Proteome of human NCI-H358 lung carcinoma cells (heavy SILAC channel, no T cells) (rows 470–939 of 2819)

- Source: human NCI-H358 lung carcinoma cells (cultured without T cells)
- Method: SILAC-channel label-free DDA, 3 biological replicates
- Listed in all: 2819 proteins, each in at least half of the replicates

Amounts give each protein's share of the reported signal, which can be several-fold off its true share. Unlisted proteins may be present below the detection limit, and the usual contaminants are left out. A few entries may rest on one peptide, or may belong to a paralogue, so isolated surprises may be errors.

gene name	name	abundance (%)	detected in
TFAM	Transcription factor A, mitochondrial	0.031	3/3
SERPINB5	Serpin B5	0.031	3/3
THRAP3	Thyroid hormone receptor-associated protein 3	0.031	3/3
RPN2	Dolichyl-diphosphooligosaccharide--protein glycosyltransferase subunit 2	0.03	3/3
ITGB6	Integrin beta-6	0.03	3/3
EFTUD2	116 kDa U5 small nuclear ribonucleoprotein component	0.03	3/3
JUP	Junction plakoglobin	0.03	3/3
EPRS1	Bifunctional glutamate/proline--tRNA ligase	0.03	3/3
CS	Citrate synthase, mitochondrial	0.03	3/3
STOML2	Stomatin-like protein 2, mitochondrial	0.03	3/3
RPS11	Small ribosomal subunit protein uS17	0.03	3/3
MCM7	DNA replication licensing factor MCM7	0.03	3/3
PACSIN2	Protein kinase C and casein kinase substrate in neurons protein 2	0.03	3/3
DSP	Desmoplakin	0.03	3/3
AIMP1	Aminoacyl tRNA synthase complex-interacting multifunctional protein 1	0.03	3/3
CAP1	Adenylyl cyclase-associated protein 1	0.03	3/3
DYNC1H1	Cytoplasmic dynein 1 heavy chain 1	0.03	3/3
RPL23A	Large ribosomal subunit protein uL23	0.029	3/3
EIF4A3	Eukaryotic initiation factor 4A-III	0.029	3/3
RCC2	Protein RCC2	0.029	3/3
CCAR2	Cell cycle and apoptosis regulator protein 2	0.029	3/3
MARCKSL1	MARCKS-related protein	0.029	3/3
RNH1	Ribonuclease inhibitor	0.029	3/3
H2AC21	Histone H2A type 2-B	0.029	2/3
HNRNPH2	Heterogeneous nuclear ribonucleoprotein H2	0.029	3/3
CCDC47	PAT complex subunit CCDC47	0.029	3/3
NDUFAB1	Acyl carrier protein, mitochondrial	0.029	3/3
PRPF19	Pre-mRNA-processing factor 19	0.029	3/3
PSME2	Proteasome activator complex subunit 2	0.028	3/3
RPL8	Large ribosomal subunit protein uL2	0.028	3/3
ABCB8	Mitochondrial potassium channel ATP-binding subunit	0.028	3/3
RAB7A	Ras-related protein Rab-7a	0.028	3/3
EWSR1	RNA-binding protein EWS	0.028	3/3
RPS14	Small ribosomal subunit protein uS11	0.028	3/3
EIF2S2	Eukaryotic translation initiation factor 2 subunit 2	0.028	3/3
RPLP1	Large ribosomal subunit protein P1	0.028	3/3
RBM14	RNA-binding protein 14	0.028	3/3
DDX17	Probable ATP-dependent RNA helicase DDX17	0.028	3/3
DNAJB11	DnaJ homolog subfamily B member 11	0.028	3/3
MYOF	Myoferlin	0.028	3/3
VAMP8	Vesicle-associated membrane protein 8	0.028	3/3
COX6B1	Cytochrome c oxidase subunit 6B1	0.027	3/3
ACADM	Medium-chain specific acyl-CoA dehydrogenase, mitochondrial	0.027	3/3
LAD1	Ladinin-1	0.027	3/3
MT-CO2	Cytochrome c oxidase subunit 2	0.027	3/3
SF3B1	Splicing factor 3B subunit 1	0.027	3/3
HMGA1	High mobility group protein HMG-I/HMG-Y	0.027	3/3
TCEA1	Transcription elongation factor A protein 1	0.027	3/3
EIF3A	Eukaryotic translation initiation factor 3 subunit A	0.027	3/3
DPYSL5	Dihydropyrimidinase-related protein 5	0.027	3/3
DPYSL2	Dihydropyrimidinase-related protein 2	0.027	3/3
ANXA3	Annexin A3	0.027	3/3
CISD2	CDGSH iron-sulfur domain-containing protein 2	0.027	3/3
MED13	Mediator of RNA polymerase II transcription subunit 13	0.027	3/3
RUVBL2	RuvB-like 2	0.027	3/3
U2AF1	Splicing factor U2AF 35 kDa subunit	0.027	3/3
ACIN1	Apoptotic chromatin condensation inducer in the nucleus	0.027	3/3
DARS1	Aspartate--tRNA ligase, cytoplasmic	0.027	3/3
RPS6	Small ribosomal subunit protein eS6	0.027	3/3
RPRD1B	Regulation of nuclear pre-mRNA domain-containing protein 1B	0.027	3/3
PABPN1	Polyadenylate-binding protein 2	0.026	3/3
RPL13	Large ribosomal subunit protein eL13	0.026	3/3
RUVBL1	RuvB-like 1	0.026	3/3
MYL1/MYL3	Myosin light chain 1/3, skeletal muscle isoform	0.026	3/3
ITGA3	Integrin alpha-3	0.026	3/3
MDH1	Malate dehydrogenase, cytoplasmic	0.026	3/3
HADHB	Trifunctional enzyme subunit beta, mitochondrial	0.026	3/3
ACTR3	Actin-related protein 3	0.026	3/3
ATP5PB	ATP synthase peripheral stalk subunit b, mitochondrial	0.026	3/3
CDH1	Cadherin-1	0.026	3/3
PSMA1	Proteasome subunit alpha type-1	0.026	3/3
TOP1	DNA topoisomerase 1	0.025	3/3
NNT	NAD(P) transhydrogenase, mitochondrial	0.025	3/3
ATIC	Bifunctional purine biosynthesis protein ATIC	0.025	3/3
EDF1	Endothelial differentiation-related factor 1	0.025	3/3
CAPZA1	F-actin-capping protein subunit alpha-1	0.025	3/3
APEX1	DNA repair nuclease/redox regulator APEX1	0.025	3/3
ARHGEF17	Rho guanine nucleotide exchange factor 17	0.025	3/3
PAGE5	P antigen family member 5	0.025	3/3
PSMD4	26S proteasome non-ATPase regulatory subunit 4	0.025	3/3
STOM	Stomatin	0.025	3/3
RPS9	Small ribosomal subunit protein uS4	0.025	3/3
RAI14	Ankycorbin	0.025	3/3
SRSF10	Serine/arginine-rich splicing factor 10	0.025	3/3
SEPTIN9	Septin-9	0.025	3/3
DSG2	Desmoglein-2	0.025	3/3
GNG12	Guanine nucleotide-binding protein G(I)/G(S)/G(O) subunit gamma-12	0.025	3/3
TMOD3	Tropomodulin-3	0.024	3/3
SCARB2	Lysosome membrane protein 2	0.024	3/3
DLST	Dihydrolipoyllysine-residue succinyltransferase component of 2-oxoglutarate dehydrogenase complex, mitochondrial	0.024	3/3
PSMD1	26S proteasome non-ATPase regulatory subunit 1	0.024	3/3
PSMC3	26S proteasome regulatory subunit 6A	0.024	3/3
SRRT	Serrate RNA effector molecule homolog	0.024	3/3
G3BP2	Ras GTPase-activating protein-binding protein 2	0.024	3/3
ELOB	Elongin-B	0.024	3/3
PPP1CA	Serine/threonine-protein phosphatase PP1-alpha catalytic subunit	0.024	3/3
RPL30	Large ribosomal subunit protein eL30	0.024	3/3
DDOST	Dolichyl-diphosphooligosaccharide--protein glycosyltransferase 48 kDa subunit	0.024	3/3
ITGA6	Integrin alpha-6	0.024	3/3
SLC1A5	Neutral amino acid transporter B(0)	0.024	3/3
MVP	Major vault protein	0.024	3/3
LRPAP1	Alpha-2-macroglobulin receptor-associated protein	0.023	3/3
GRN	Progranulin	0.023	3/3
TPP1	Tripeptidyl-peptidase 1	0.023	3/3
M6PR	Cation-dependent mannose-6-phosphate receptor	0.023	3/3
CSE1L	Exportin-2	0.023	3/3
PDHB	Pyruvate dehydrogenase E1 component subunit beta, mitochondrial	0.023	3/3
YLPM1	YLP motif-containing protein 1	0.023	3/3
IARS2	Isoleucine--tRNA ligase, mitochondrial	0.023	3/3
PDHA1	Pyruvate dehydrogenase E1 component subunit alpha, somatic form, mitochondrial	0.023	3/3
SSRP1	FACT complex subunit SSRP1	0.023	3/3
CD276	CD276 antigen	0.023	3/3
FH	Fumarate hydratase, mitochondrial	0.023	3/3
NUP50	Nuclear pore complex protein Nup50	0.023	3/3
TPM1	Tropomyosin alpha-1 chain	0.023	3/3
CSTF2	Cleavage stimulation factor subunit 2	0.023	3/3
CYB5R3	NADH-cytochrome b5 reductase 3	0.023	3/3
CAND1	Cullin-associated NEDD8-dissociated protein 1	0.023	3/3
SRRM2	Serine/arginine repetitive matrix protein 2	0.023	3/3
RPL23	Large ribosomal subunit protein uL14	0.023	3/3
GSR	Glutathione reductase, mitochondrial	0.023	3/3
TXNDC12	Thioredoxin domain-containing protein 12	0.023	3/3
NAP1L4	Nucleosome assembly protein 1-like 4	0.023	3/3
PSMC6	26S proteasome regulatory subunit 10B	0.022	3/3
RCN2	Reticulocalbin-2	0.022	3/3
RBM4	RNA-binding protein 4	0.022	3/3
RPS10	Small ribosomal subunit protein eS10	0.022	3/3
RPS7	Small ribosomal subunit protein eS7	0.022	3/3
MAD1L1	Mitotic spindle assembly checkpoint protein MAD1	0.022	3/3
NANS	N-acetylneuraminate-9-phosphate synthase	0.022	3/3
GATD3	Glutamine amidotransferase-like class 1 domain-containing protein 3, mitochondrial	0.022	3/3
PCNP	PEST proteolytic signal-containing nuclear protein	0.022	3/3
SDHB	Succinate dehydrogenase [ubiquinone] iron-sulfur subunit, mitochondrial	0.022	3/3
SNRNP200	U5 small nuclear ribonucleoprotein 200 kDa helicase	0.022	3/3
SNRPD3	Small nuclear ribonucleoprotein Sm D3	0.022	3/3
MTHFD1	C-1-tetrahydrofolate synthase, cytoplasmic	0.022	3/3
TGM2	Protein-glutamine gamma-glutamyltransferase 2	0.022	3/3
NHERF2	Na(+)/H(+) exchange regulatory cofactor NHE-RF2	0.022	3/3
RPS13	Small ribosomal subunit protein uS15	0.022	3/3
FAM3C	Protein FAM3C	0.022	3/3
PYHIN1	Pyrin and HIN domain-containing protein 1	0.022	2/3
ADAR	Double-stranded RNA-specific adenosine deaminase	0.022	3/3
PSMB2	Proteasome subunit beta type-2	0.022	3/3
SOD2	Superoxide dismutase [Mn], mitochondrial	0.021	3/3
LMAN1	Protein ERGIC-53	0.021	3/3
SERPINB1	Leukocyte elastase inhibitor	0.021	3/3
RPL19	Large ribosomal subunit protein eL19	0.021	3/3
MAP4	Microtubule-associated protein 4	0.021	3/3
FBL	rRNA 2'-O-methyltransferase fibrillarin	0.021	3/3
NAMPT	Nicotinamide phosphoribosyltransferase	0.021	3/3
CD44	CD44 antigen	0.021	3/3
PDAP1	28 kDa heat- and acid-stable phosphoprotein	0.021	3/3
CYCS	Cytochrome c	0.021	3/3
HSD17B4	Peroxisomal multifunctional enzyme type 2	0.021	3/3
UQCRC1	Cytochrome b-c1 complex subunit 1, mitochondrial	0.021	3/3
RPL27A	Large ribosomal subunit protein uL15	0.021	2/3
MPRIP	Myosin phosphatase Rho-interacting protein	0.021	3/3
CAPNS1	Calpain small subunit 1	0.021	3/3
PSMA7	Proteasome subunit alpha type-7	0.021	3/3
ECHS1	Enoyl-CoA hydratase, mitochondrial	0.021	3/3
SNRPA	U1 small nuclear ribonucleoprotein A	0.021	3/3
SFXN1	Sideroflexin-1	0.021	3/3
ASAH1	Acid ceramidase	0.021	3/3
ATP5F1D	ATP synthase F(1) complex subunit delta, mitochondrial	0.021	3/3
RPL11	Large ribosomal subunit protein uL5	0.021	3/3
SRP68	Signal recognition particle subunit SRP68	0.021	3/3
NOLC1	Nucleolar and coiled-body phosphoprotein 1	0.021	3/3
CAPZA2	F-actin-capping protein subunit alpha-2	0.021	3/3
HMGN2	Non-histone chromosomal protein HMG-17	0.02	2/3
DEK	Protein DEK	0.02	3/3
HADH	Hydroxyacyl-coenzyme A dehydrogenase, mitochondrial	0.02	3/3
PNN	Pinin	0.02	3/3
DHX15	ATP-dependent RNA helicase DHX15	0.02	3/3
EIF3G	Eukaryotic translation initiation factor 3 subunit G	0.02	3/3
DNAJA2	DnaJ homolog subfamily A member 2	0.02	3/3
PDLIM1	PDZ and LIM domain protein 1	0.02	3/3
UCHL3	Ubiquitin carboxyl-terminal hydrolase isozyme L3	0.02	3/3
RPS27	Small ribosomal subunit protein eS27	0.02	3/3
CMPK1	UMP-CMP kinase	0.02	3/3
RAB2A	Ras-related protein Rab-2A	0.02	3/3
SPCS2	Signal peptidase complex subunit 2	0.02	3/3
MYH14	Myosin-14	0.02	3/3
HNRNPUL1	Heterogeneous nuclear ribonucleoprotein U-like protein 1	0.02	3/3
CCT7	T-complex protein 1 subunit eta	0.02	3/3
SNRPA1	U2 small nuclear ribonucleoprotein A'	0.02	3/3
RTCB	RNA-splicing ligase RtcB homolog	0.02	3/3
KIF5B	Kinesin-1 heavy chain	0.02	3/3
YWHAH	14-3-3 protein eta	0.02	3/3
RANBP1	Ran-specific GTPase-activating protein	0.019	3/3
TCOF1	Treacle protein	0.019	3/3
SNRPC	U1 small nuclear ribonucleoprotein C	0.019	3/3
ECI1	Enoyl-CoA delta isomerase 1, mitochondrial	0.019	3/3
NACA	Nascent polypeptide-associated complex subunit alpha, muscle-specific form	0.019	3/3
CAT	Catalase	0.019	3/3
DDX3X	ATP-dependent RNA helicase DDX3X	0.019	3/3
NUTF2	Nuclear transport factor 2	0.019	3/3
ETFB	Electron transfer flavoprotein subunit beta	0.019	3/3
ADIRF	Adipogenesis regulatory factor	0.019	3/3
RPS15	Small ribosomal subunit protein uS19	0.019	3/3
L1RE1	LINE-1 retrotransposable element ORF1 protein	0.019	3/3
RPL26	Large ribosomal subunit protein uL24	0.019	3/3
EIF3B	Eukaryotic translation initiation factor 3 subunit B	0.019	3/3
RANGAP1	Ran GTPase-activating protein 1	0.019	3/3
GRSF1	G-rich sequence factor 1	0.019	3/3
NDUFS1	NADH-ubiquinone oxidoreductase 75 kDa subunit, mitochondrial	0.019	3/3
DNAJA1	DnaJ homolog subfamily A member 1	0.019	3/3
CBR1	Carbonyl reductase [NADPH] 1	0.019	3/3
ATP5PF	ATP synthase peripheral stalk subunit F6, mitochondrial	0.019	3/3
GOLGB1	Golgin subfamily B member 1	0.018	3/3
RPL31	Large ribosomal subunit protein eL31	0.018	3/3
PSME3	Proteasome activator complex subunit 3	0.018	3/3
VPS35	Vacuolar protein sorting-associated protein 35	0.018	3/3
ATAD3A	ATPase family AAA domain-containing protein 3A	0.018	3/3
RAB6A	Ras-related protein Rab-6A	0.018	3/3
UGGT1	UDP-glucose:glycoprotein glucosyltransferase 1	0.018	3/3
RPL13A	Large ribosomal subunit protein uL13	0.018	2/3
NDUFS6	NADH dehydrogenase [ubiquinone] iron-sulfur protein 6, mitochondrial	0.018	3/3
EIF3C/EIF3CL	Eukaryotic translation initiation factor 3 subunit C	0.018	3/3
MARCKS	Myristoylated alanine-rich C-kinase substrate	0.018	3/3
SNRNP70	U1 small nuclear ribonucleoprotein 70 kDa	0.018	3/3
POR	NADPH--cytochrome P450 reductase	0.018	3/3
PSMD11	26S proteasome non-ATPase regulatory subunit 11	0.018	3/3
LONP1	Lon protease homolog, mitochondrial	0.018	3/3
HMOX2	Heme oxygenase 2	0.018	3/3
TAF6	Transcription initiation factor TFIID subunit 6	0.018	3/3
METAP1	Methionine aminopeptidase 1	0.018	3/3
UBE2V2	Ubiquitin-conjugating enzyme E2 variant 2	0.018	3/3
SKP1	S-phase kinase-associated protein 1	0.018	3/3
EIF3H	Eukaryotic translation initiation factor 3 subunit H	0.018	3/3
RPL9	Large ribosomal subunit protein uL6	0.018	3/3
UBE2M	NEDD8-conjugating enzyme Ubc12	0.018	3/3
TXNDC17	Thioredoxin domain-containing protein 17	0.018	3/3
DSTN	Destrin	0.018	3/3
KPNA2	Importin subunit alpha-1	0.018	3/3
MB	Myoglobin	0.018	3/3
PRPF8	Pre-mRNA-processing-splicing factor 8	0.018	2/3
FEN1	Flap endonuclease 1	0.017	3/3
PVR	Poliovirus receptor	0.017	3/3
MAPRE1	Microtubule-associated protein RP/EB family member 1	0.017	3/3
NDUFB10	NADH dehydrogenase [ubiquinone] 1 beta subcomplex subunit 10	0.017	3/3
STMN1	Stathmin	0.017	3/3
IDH2	Isocitrate dehydrogenase [NADP], mitochondrial	0.017	3/3
RPL28	Large ribosomal subunit protein eL28	0.017	3/3
UBTF	Nucleolar transcription factor 1	0.017	3/3
DNAJC11	DnaJ homolog subfamily C member 11	0.017	3/3
TACSTD2	Tumor-associated calcium signal transducer 2	0.017	3/3
EIF3F	Eukaryotic translation initiation factor 3 subunit F	0.017	3/3
NPEPPS	Puromycin-sensitive aminopeptidase	0.017	3/3
CPSF6	Cleavage and polyadenylation specificity factor subunit 6	0.017	3/3
NUDC	Nuclear migration protein nudC	0.017	3/3
SYNJ2BP	Synaptojanin-2-binding protein	0.017	3/3
HK1	Hexokinase-1	0.017	3/3
BUB3	Mitotic checkpoint protein BUB3	0.017	3/3
DDX1	ATP-dependent RNA helicase DDX1	0.017	3/3
HIBADH	3-hydroxyisobutyrate dehydrogenase, mitochondrial	0.017	3/3
SMC3	Structural maintenance of chromosomes protein 3	0.017	3/3
SEPTIN1	Septin-1	0.017	2/3
DNAJC8	DnaJ homolog subfamily C member 8	0.016	3/3
NOP58	Nucleolar protein 58	0.016	3/3
KCNH4	Voltage-gated delayed rectifier potassium channel KCNH4	0.016	2/3
DDB1	DNA damage-binding protein 1	0.016	3/3
BCLAF1	Bcl-2-associated transcription factor 1	0.016	3/3
ATP5IF1	ATPase inhibitor, mitochondrial	0.016	3/3
NUP153	Nuclear pore complex protein Nup153	0.016	3/3
PDCD5	Programmed cell death protein 5	0.016	3/3
AP2B1	AP-2 complex subunit beta	0.016	3/3
GAA	Lysosomal alpha-glucosidase	0.016	3/3
PGD	6-phosphogluconate dehydrogenase, decarboxylating	0.016	3/3
SRP14	Signal recognition particle 14 kDa protein	0.016	3/3
TIMM8B	Mitochondrial import inner membrane translocase subunit Tim8 B	0.016	3/3
CD109	CD109 antigen	0.016	3/3
MCM5	DNA replication licensing factor MCM5	0.016	3/3
PSMD7	26S proteasome non-ATPase regulatory subunit 7	0.016	3/3
B2M	Beta-2-microglobulin	0.016	3/3
OPA1	Dynamin-like GTPase OPA1, mitochondrial	0.016	3/3
RAB1B	Ras-related protein Rab-1B	0.016	3/3
CHCHD6	MICOS complex subunit MIC25	0.016	3/3
LAMTOR5	Ragulator complex protein LAMTOR5	0.016	3/3
PGAM5	Serine/threonine-protein phosphatase PGAM5, mitochondrial	0.016	3/3
DAZAP1	DAZ-associated protein 1	0.016	3/3
HDLBP	Vigilin	0.016	3/3
ARF1	ADP-ribosylation factor 1	0.016	3/3
PSMD9	26S proteasome non-ATPase regulatory subunit 9	0.016	3/3
H2AC1/H2AX	Histone H2A type 1-A	0.016	3/3
ZNF185	Zinc finger protein 185	0.015	3/3
NAP1L1	Nucleosome assembly protein 1-like 1	0.015	3/3
TIMM10	Mitochondrial import inner membrane translocase subunit Tim10	0.015	3/3
BAG2	BAG family molecular chaperone regulator 2	0.015	3/3
PFKM	ATP-dependent 6-phosphofructokinase, muscle type	0.015	3/3
COX5B	Cytochrome c oxidase subunit 5B, mitochondrial	0.015	3/3
PDCD6	Programmed cell death protein 6	0.015	3/3
TRMT10C	tRNA methyltransferase 10 homolog C	0.015	3/3
TOMM40	Mitochondrial import receptor subunit TOM40 homolog	0.015	3/3
STMN2	Stathmin-2	0.015	3/3
IARS1	Isoleucine--tRNA ligase, cytoplasmic	0.015	3/3
TXN2	Thioredoxin, mitochondrial	0.015	3/3
MAPK13	Mitogen-activated protein kinase 13	0.015	3/3
NOP56	Nucleolar protein 56	0.015	3/3
UBA2	SUMO-activating enzyme subunit 2	0.015	3/3
NIBAN2	Protein Niban 2	0.015	3/3
SCO1	Protein SCO1 homolog, mitochondrial	0.015	3/3
COA7	Cytochrome c oxidase assembly factor 7	0.015	3/3
UBQLN1	Ubiquilin-1	0.015	3/3
LAMTOR1	Ragulator complex protein LAMTOR1	0.015	3/3
SEPTIN7	Septin-7	0.014	3/3
SRSF5	Serine/arginine-rich splicing factor 5	0.014	3/3
RPS15A	Small ribosomal subunit protein uS8	0.014	3/3
HUWE1	E3 ubiquitin-protein ligase HUWE1	0.014	3/3
PSMC2	26S proteasome regulatory subunit 7	0.014	3/3
SAE1	SUMO-activating enzyme subunit 1	0.014	3/3
TIMM8A	Mitochondrial import inner membrane translocase subunit Tim8 A	0.014	3/3
SNRPG/SNRPGP15	Small nuclear ribonucleoprotein G	0.014	3/3
CHMP4B	Charged multivesicular body protein 4b	0.014	3/3
MIX23	Protein MIX23	0.014	3/3
ACLY	ATP-citrate synthase	0.014	3/3
GOLGA4	Golgin subfamily A member 4	0.014	3/3
CISD1	CDGSH iron-sulfur domain-containing protein 1	0.014	3/3
ATP5PO	ATP synthase peripheral stalk subunit OSCP, mitochondrial	0.014	3/3
TP53BP1	TP53-binding protein 1	0.014	3/3
SEPTIN2	Septin-2	0.014	3/3
ACAP1	Arf-GAP with coiled-coil, ANK repeat and PH domain-containing protein 1	0.014	3/3
ATXN2L	Ataxin-2-like protein	0.014	3/3
PSMB6	Proteasome subunit beta type-6	0.014	3/3
TUBB3	Tubulin beta-3 chain	0.014	3/3
CTSA	Lysosomal protective protein	0.014	3/3
INF2	Inverted formin-2	0.014	3/3
DCPS	m7GpppX diphosphatase	0.014	3/3
MTDH	Protein LYRIC	0.014	3/3
FKBP10	Peptidyl-prolyl cis-trans isomerase FKBP10	0.014	3/3
SNX15	Sorting nexin-15	0.014	3/3
NPTN	Neuroplastin	0.014	3/3
PC	Pyruvate carboxylase, mitochondrial	0.014	3/3
CNN2	Calponin-2	0.014	3/3
SPTBN2	Spectrin beta chain, non-erythrocytic 2	0.013	3/3
PLS3	Plastin-3	0.013	3/3
CLIC4	Chloride intracellular channel protein 4	0.013	3/3
ARCN1	Coatomer subunit delta	0.013	3/3
GOLGA3	Golgin subfamily A member 3	0.013	3/3
SF3B5	Splicing factor 3B subunit 5	0.013	3/3
PFDN2	Prefoldin subunit 2	0.013	3/3
FAM98B	Protein FAM98B	0.013	3/3
ECE1	Endothelin-converting enzyme 1	0.013	3/3
RPL21	Large ribosomal subunit protein eL21	0.013	3/3
MBNL1	Muscleblind-like protein 1	0.013	3/3
CAV1	Caveolin-1	0.013	3/3
EIF3J	Eukaryotic translation initiation factor 3 subunit J	0.013	3/3
REEP5	Receptor expression-enhancing protein 5	0.013	3/3
PTGES2	Prostaglandin E synthase 2	0.013	3/3
EIF3I	Eukaryotic translation initiation factor 3 subunit I	0.013	3/3
CBX1	Chromobox protein homolog 1	0.013	3/3
EIF5	Eukaryotic translation initiation factor 5	0.013	3/3
ALDH18A1	Delta-1-pyrroline-5-carboxylate synthase	0.013	3/3
PSMB7	Proteasome subunit beta type-7	0.013	3/3
PGM2	Phosphopentomutase	0.013	3/3
U2AF2	Splicing factor U2AF 65 kDa subunit	0.013	3/3
GLG1	Golgi apparatus protein 1	0.013	3/3
SCRIB	Protein scribble homolog	0.013	3/3
F11R	Junctional adhesion molecule A	0.013	3/3
LARS1	Leucine--tRNA ligase, cytoplasmic	0.013	3/3
UQCRC2	Cytochrome b-c1 complex subunit 2, mitochondrial	0.013	3/3
SNX1	Sorting nexin-1	0.013	3/3
ESYT1	Extended synaptotagmin-1	0.013	3/3
HPRT1	Hypoxanthine-guanine phosphoribosyltransferase	0.013	3/3
ZRANB2	Zinc finger Ran-binding domain-containing protein 2	0.013	3/3
SLC16A3	Monocarboxylate transporter 4	0.013	3/3
ACTR2	Actin-related protein 2	0.013	3/3
KPNA4	Importin subunit alpha-3	0.013	3/3
TMX3	Protein disulfide-isomerase TMX3	0.013	3/3
OCIAD1	OCIA domain-containing protein 1	0.013	3/3
RTRAF	RNA transcription, translation and transport factor protein	0.013	3/3
TMX1	Thioredoxin-related transmembrane protein 1	0.013	3/3
MARS1	Methionine--tRNA ligase, cytoplasmic	0.013	3/3
TNPO1	Transportin-1	0.013	3/3
TOMM22	Mitochondrial import receptor subunit TOM22 homolog	0.013	3/3
BTF3	Transcription factor BTF3	0.013	3/3
MRPL43	Large ribosomal subunit protein mL43	0.013	3/3
GPD2	Glycerol-3-phosphate dehydrogenase, mitochondrial	0.012	3/3
COX6C	Cytochrome c oxidase subunit 6C	0.012	3/3
GSTK1	Glutathione S-transferase kappa 1	0.012	3/3
SUMO1	Small ubiquitin-related modifier 1	0.012	3/3
AIFM1	Apoptosis-inducing factor 1, mitochondrial	0.012	3/3
GORASP2	Golgi reassembly-stacking protein 2	0.012	3/3
EIF1	Eukaryotic translation initiation factor 1	0.012	3/3
PSMA6	Proteasome subunit alpha type-6	0.012	3/3
MTPN	Myotrophin	0.012	3/3
DDT/DDTL	D-dopachrome decarboxylase	0.012	3/3
SCAMP3	Secretory carrier-associated membrane protein 3	0.012	3/3
SEC61B	Protein transport protein Sec61 subunit beta	0.012	3/3
NAXE	NAD(P)H-hydrate epimerase	0.012	3/3
UQCRFS1/UQCRFS1P1	Cytochrome b-c1 complex subunit Rieske, mitochondrial	0.012	3/3
CIRBP	Cold-inducible RNA-binding protein	0.012	3/3
CLTB	Clathrin light chain B	0.012	3/3
MAT2A	S-adenosylmethionine synthase isoform type-2	0.012	3/3
DFFA	DNA fragmentation factor subunit alpha	0.012	3/3
ADH5	Alcohol dehydrogenase class-3	0.012	3/3
MRPL53	Large ribosomal subunit protein mL53	0.012	3/3
SNX3	Sorting nexin-3	0.012	3/3
BTF3L4	Transcription factor BTF3 homolog 4	0.012	3/3
NDUFS3	NADH dehydrogenase [ubiquinone] iron-sulfur protein 3, mitochondrial	0.012	3/3
MDP1	Magnesium-dependent phosphatase 1	0.012	3/3
USP14	Ubiquitin carboxyl-terminal hydrolase 14	0.012	3/3
PSMD5	26S proteasome non-ATPase regulatory subunit 5	0.012	3/3
SEPTIN11	Septin-11	0.012	3/3
P4HA1	Prolyl 4-hydroxylase subunit alpha-1	0.012	3/3
FSCN1	Fascin	0.012	3/3
RBM39	RNA-binding protein 39	0.012	3/3
CENPF	Centromere protein F	0.012	3/3
SUCLG1	Succinate--CoA ligase [ADP/GDP-forming] subunit alpha, mitochondrial	0.012	3/3
SLC25A29	Mitochondrial basic amino acids transporter	0.012	3/3
NUP62	Nuclear pore glycoprotein p62	0.012	3/3
APRT	Adenine phosphoribosyltransferase	0.012	3/3
THUMPD1	THUMP domain-containing protein 1	0.012	3/3
CPSF7	Cleavage and polyadenylation specificity factor subunit 7	0.012	3/3
PSMB1	Proteasome subunit beta type-1	0.011	3/3
TARDBP	TAR DNA-binding protein 43	0.011	3/3
PDCD6IP	Programmed cell death 6-interacting protein	0.011	3/3
LIN7C	Protein lin-7 homolog C	0.011	3/3
XPO1	Exportin-1	0.011	3/3
GDI2	Rab GDP dissociation inhibitor beta	0.011	3/3
PUF60	Poly(U)-binding-splicing factor PUF60	0.011	3/3
GTF2I	General transcription factor II-I	0.011	3/3
COX4I1	Cytochrome c oxidase subunit 4 isoform 1, mitochondrial	0.011	3/3
SLC2A1	Solute carrier family 2, facilitated glucose transporter member 1	0.011	3/3
RPA1	Replication protein A 70 kDa DNA-binding subunit	0.011	3/3
GLS	Glutaminase kidney isoform, mitochondrial	0.011	3/3
COPB1	Coatomer subunit beta	0.011	3/3
ANXA4	Annexin A4	0.011	3/3
GNB1	Guanine nucleotide-binding protein G(I)/G(S)/G(T) subunit beta-1	0.011	3/3
XRN2	5'-3' exoribonuclease 2	0.011	3/3
SMARCA5	SWI/SNF-related matrix-associated actin-dependent regulator of chromatin subfamily A member 5	0.011	3/3
RANBP2	E3 SUMO-protein ligase RanBP2	0.011	3/3
RPL27	Large ribosomal subunit protein eL27	0.011	2/3
MRPL46	Large ribosomal subunit protein mL46	0.011	3/3
QARS1	Glutamine--tRNA ligase	0.011	3/3
VASP	Vasodilator-stimulated phosphoprotein	0.011	3/3
STAU1	Double-stranded RNA-binding protein Staufen homolog 1	0.011	3/3
PAFAH1B2	Platelet-activating factor acetylhydrolase IB subunit alpha2	0.011	3/3
RARS1	Arginine--tRNA ligase, cytoplasmic	0.011	3/3
DIABLO	Diablo IAP-binding mitochondrial protein	0.011	3/3
PNP	Purine nucleoside phosphorylase	0.011	3/3
RPL29	Large ribosomal subunit protein eL29	0.011	3/3
CHP1	Calcineurin B homologous protein 1	0.011	3/3
CACYBP	Calcyclin-binding protein	0.011	3/3
BCCIP	BRCA2 and CDKN1A-interacting protein	0.011	3/3
TSTD1	Thiosulfate:glutathione sulfurtransferase	0.011	3/3
NHERF1	Na(+)/H(+) exchange regulatory cofactor NHE-RF1	0.011	3/3
ALCAM	CD166 antigen	0.011	3/3
CORO1B	Coronin-1B	0.011	3/3
LYPLA2	Acyl-protein thioesterase 2	0.011	3/3
RPL32	Large ribosomal subunit protein eL32	0.011	3/3
LMO7	LIM domain only protein 7	0.011	3/3
DLAT	Dihydrolipoyllysine-residue acetyltransferase component of pyruvate dehydrogenase complex, mitochondrial	0.011	3/3
TUBA1C	Tubulin alpha-1C chain	0.011	3/3
SEC23A	Protein transport protein Sec23A	0.01	3/3
ADAM15	Disintegrin and metalloproteinase domain-containing protein 15	0.01	3/3
GARS1	Glycine--tRNA ligase	0.01	3/3
EIF4E	Eukaryotic translation initiation factor 4E	0.01	3/3
SP140L	Nuclear body protein SP140-like protein	0.01	3/3
VDAC3	Non-selective voltage-gated ion channel VDAC3	0.01	3/3
LYPLA1	Acyl-protein thioesterase 1	0.01	3/3
SH3GLB2	Endophilin-B2	0.01	3/3
CD55	Complement decay-accelerating factor	0.01	3/3
TXNRD1	Thioredoxin reductase 1, cytoplasmic	0.01	3/3
RSL1D1	Ribosomal L1 domain-containing protein 1	0.01	2/3
TUBB6	Tubulin beta-6 chain	0.01	3/3
CCAR1	Cell division cycle and apoptosis regulator protein 1	0.01	3/3
LSM8	U6 snRNA-associated Sm-like protein LSm8	0.01	3/3
SSR1	Translocon-associated protein subunit alpha	0.01	3/3
SNAP23	Synaptosomal-associated protein 23	0.01	3/3
NUP93	Nuclear pore complex protein Nup93	0.01	3/3